PC 18:1_24:2

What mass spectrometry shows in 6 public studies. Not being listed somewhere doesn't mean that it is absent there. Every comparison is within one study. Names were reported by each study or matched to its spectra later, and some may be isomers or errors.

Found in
  MIA PaCa-2 cells (Homo sapiens) | 2 studies
  17CM98 cells (Canis lupus familiaris) | 1 study
  Abram cells (Canis lupus familiaris) | 1 study
  Angus cells (Canis lupus familiaris) | 1 study
  Bliley cells (Canis lupus familiaris) | 1 study
  C2 cells (Canis lupus familiaris) | 1 study
  CML10C2 cells (Canis lupus familiaris) | 1 study
  CML6M cells (Canis lupus familiaris) | 1 study
  CMT12 cells (Canis lupus familiaris) | 1 study
  CMT27 cells (Canis lupus familiaris) | 1 study
  CTAC cells (Canis lupus familiaris) | 1 study
  Cindy-HSA cells (Canis lupus familiaris) | 1 study
  D17 cells (Canis lupus familiaris) | 1 study
  DH82 cells (Canis lupus familiaris) | 1 study
  Den-HSA cells (Canis lupus familiaris) | 1 study
  Gracie cells (Canis lupus familiaris) | 1 study
  HMPOS cells (Canis lupus familiaris) | 1 study
  Jones cells (Canis lupus familiaris) | 1 study
  McKinley cells (Canis lupus familiaris) | 1 study
  Moresco cells (Canis lupus familiaris) | 1 study
  Nike cells (Canis lupus familiaris) | 1 study
  OS24 cells (Canis lupus familiaris) | 1 study
  OSA8 cells (Canis lupus familiaris) | 1 study
  PARKS cells (Canis lupus familiaris) | 1 study
  SB cells (Canis lupus familiaris) | 1 study
  STSA-1 cells (Canis lupus familiaris) | 1 study
  Tyler1 cells (Canis lupus familiaris) | 1 study
  Tyler2 cells (Canis lupus familiaris) | 1 study
  Yamane cells (Canis lupus familiaris) | 1 study
  skeletal muscle (Danio rerio) | 1 study
  A549 cells (Homo sapiens) | 1 study
  A549 cells (Homo sapiens with Rickettsia parkeri) | 1 study
  liver (Mus musculus) | 1 study